## Cricetulus griseus I79_003886 – Transmembrane emp24 domain-containing protein 9

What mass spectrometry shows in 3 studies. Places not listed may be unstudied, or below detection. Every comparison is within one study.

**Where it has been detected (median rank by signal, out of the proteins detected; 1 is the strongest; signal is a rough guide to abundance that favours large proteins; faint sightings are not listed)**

CHO-K1GS cells  #680 of 4700 (1 study)
CHO-K1 cells  #1200 of 5000 (2 studies, 1000 to 1400)

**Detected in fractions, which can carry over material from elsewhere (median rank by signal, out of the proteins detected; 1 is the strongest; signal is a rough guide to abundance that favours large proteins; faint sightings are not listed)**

CHO cells, subcellular fractions pooled  #510 of 4600 (1 study)